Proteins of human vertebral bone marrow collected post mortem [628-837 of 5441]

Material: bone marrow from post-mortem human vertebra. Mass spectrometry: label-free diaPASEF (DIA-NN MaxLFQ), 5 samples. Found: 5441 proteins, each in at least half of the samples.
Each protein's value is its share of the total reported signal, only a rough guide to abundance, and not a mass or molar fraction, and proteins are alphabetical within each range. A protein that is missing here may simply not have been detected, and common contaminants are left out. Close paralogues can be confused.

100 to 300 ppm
ACAT2
ACTA1
ACTR2
ADA2
AGK
AHCY
AK3
ALAD
ALDH1A3
ALDH6A1
ALG11
AOC2/AOC3
AOC3
ARHGEF1
ARL8A/ARL8B
ARPC2
ASAH1
ATL3
B2M
BCR
BRD4
CAPN1
CAPZA1
CCT4
CCT6A
CD163
CDC42
CDK1
CELF2
CHMP1B
CHMP2A
CLEC3B
CLINT1
COL6A1
COL6A2
COTL1
CPA3
CRKL
CSE1L
CTSB
CUX1
CYCS
DCAF11
DDX5
DES
DHX15
DMTN
DNAJB11
DNM2
DOCK2
DST
EFL1
EIF3B
EIF3F
EIF3M
EIF4A2
EIF4E
EMILIN1
ESYT1
ETFB
FKBP11
FLII
FLNC
FNIP2
FYB1
GATD1
GATD3
GBE1
GC
GCN1
GET3
GNB4
GOT2
GRB2
GRK2
GSS
GUSB
H6PD
HK3
HLA-DRA
HMOX1
HNRNPUL2
HPCAL1
HSPA6/HSPA7
HSPA9
IDE
IDH1
IGHV3OR16-12
IGLL5
IMPDH1
INO80
ITIH2
LBR
LGALS9B/LGALS9C
LMNB2
LRP1
MAGOH/MAGOHB
MAN2B1
MBLAC2
ME2
MIER1
MIPEP
MKLN1
MLKL
MOGS
MYO1F
MZB1
NAPRT
NCF1
NCF4
NDUFS3
NEB
NOC3L
NONO
NOP56
NRM
NUDT16
NUTF2
OGDH
OSBPL8
OSTF1
PADI4
PARK7
PCBP3/PCBP1/PCBP2
PDCD6
PDCD6IP
PDIA6
PDXK
PEBP1
PFDN6
PKLR
PPHLN1
PSMB1
PSMB8
PSMC1
PSMC6
PSMD1
PSMD10
PSME2
PSTPIP2
PTBP1
PYGB
PYGL
QARS1
R3HDM1
RAB11B
RBM22
RBM39
RBM8A
RCC2
RDX
RELA
RHOG
RO60
RPL17
RPL27A
RPL34
RPL37A
RPN2
RPS5
RRBP1
RSL1D1
SAP30
SEC31A
SEL1L
SELENOF
SEPTIN6/SEPTIN11
SERPIND1
SFPQ
SIGLEC1
SLC25A1
SLC4A7
SMC3
SMU1
SNRNP200
SNRNP70
SNX1
SP110
SPTAN1
SPTBN2
SRP9
SRSF4/SRSF6
SSR1
SSRP1
SSU72
STAMBPL1
STAT6
STIP1
STT3A
SUB1
SUCLA2
SYK
TGM2
TMA7
TMED10
TMX1
TOR1AIP1
TRIM28
TSNAX
TTLL12
TUBB3
U2SURP
UNC13D
UROD
VAV1
VDAC3
VPS29
WARS1
WDR76
XPO1